Title: Arabidopsis thaliana ACT7 Actin-7

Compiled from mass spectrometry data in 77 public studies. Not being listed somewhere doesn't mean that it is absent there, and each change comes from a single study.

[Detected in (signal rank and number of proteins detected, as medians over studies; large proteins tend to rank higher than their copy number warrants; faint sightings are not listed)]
cell suspension culture [#12 of 4800 (1 study)]
cultured cells [#24 of 3500 (3 studies, 18 to 280)]
root [#36 of 4800 (7 studies, 19 to 770)]
dry seed [#63 of 2800 (1 study)]
seed [#57 of 1400 (3 studies, 36 to 59)]
whole plant [#110 of 4600 (5 studies, 42 to 660)]
shoot [#110 of 4100 (6 studies, 67 to 840)]
seedling [#110 of 3800 (19 studies, middle half 80 to 390)]
embryo [#110 of 1900 (1 study)]
leaf [#120 of 2300 (16 studies, middle half 75 to 200)]
seedling (Arabidopsis thaliana with Actinacidiphila cocklensis) [#140 of 2400 (1 study)]
seedling (Arabidopsis thaliana with Actinacidiphila bryophytorum) [#170 of 2400 (1 study)]
mature pollen [#220 of 3700 (1 study)]
leaf epidermis [#430 of 3700 (1 study)]
rosette [#500 of 2500 (5 studies, 89 to 610)]
leaf epidermis (Arabidopsis thaliana with Fusarium graminearum) [#650 of 3600 (1 study)]

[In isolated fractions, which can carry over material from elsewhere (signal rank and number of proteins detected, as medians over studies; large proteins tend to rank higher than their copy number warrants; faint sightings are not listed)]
cell suspension culture, soluble fraction [#18 of 6000 (1 study)]
cultured cells, clathrin-coated vesicles [#46 of 3400 (1 study)]
leaf, membranes [#41 of 2600 (1 study)]
inflorescence, nuclei-enriched extract [#57 of 3200 (1 study)]
cotyledon, soluble fraction [#65 of 1800 (1 study)]
chloroplasts [#94 of 3700 (1 study)]
hypocotyl, membranes [#54 of 910 (1 study)]
leaf, Golgi apparatus [#76 of 730 (1 study)]
leaf nuclei, nuclear extract [#150 of 1600 (1 study)]
seed, monosomes [#300 of 6300 (1 study)]
hypocotyl, cytosol [#210 of 2900 (1 study)]
leaf, apoplastic fluid [#150 of 1300 (1 study)]
seed, polysomes [#330 of 5300 (1 study)]
leaf, cell wall [#230 of 2300 (1 study)]
leaf, ammonium sulfate fraction [#190 of 1300 (1 study)]
root, plasma membrane [#460 of 4800 (1 study)]
shoot, thylakoids [#390 of 2600 (1 study)]

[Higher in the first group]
nitrogen starvation vs control with nitrogen, in atg7 knockout [Arabidopsis thaliana plants]: 1.5-fold (n=4)

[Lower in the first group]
48 h vs 26 h after imbibition [seeds of Arabidopsis thaliana Col-0]: 1.8-fold (n=3)
72 h vs 48 h after imbibition [seeds of Arabidopsis thaliana Col-0]: 1.6-fold (n=3)
72 h white light vs 0 h (etiolated) [whole seedlings of Arabidopsis thaliana Col-0 grown 3 days in the dark]: 1.7-fold (n=3)
96 h white light vs 0 h (etiolated) [whole seedlings of Arabidopsis thaliana Col-0 grown 3 days in the dark]: 1.8-fold (n=3)

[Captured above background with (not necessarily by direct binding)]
sorted phyB photobodies vs pre-sorted nuclear extract [nuclear extract from leaves of Arabidopsis thaliana PHYB-GFP phyB-9 plants]: 4.9-fold (n=2)
TPLATE-SWM-GFP pull-down vs Col-0 control [anti-GFP pull-downs from 4-day-old Arabidopsis thaliana seedlings]: 4.1-fold (n=3)

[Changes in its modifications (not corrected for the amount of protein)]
K115 ubiquitination (K-ε-GG) (P53492): dexamethasone (10 µM, 6 h, VND7 induction) vs mock, in VND7-VP16-GR line [10-day-old Arabidopsis thaliana seedlings]: 3.1-fold lower (n=4)
K193 ubiquitination (K-ε-GG) (P53492): dexamethasone (10 µM, 6 h, VND7 induction) vs mock, in VND7-VP16-GR line [10-day-old Arabidopsis thaliana seedlings]: 2.6-fold lower (n=4)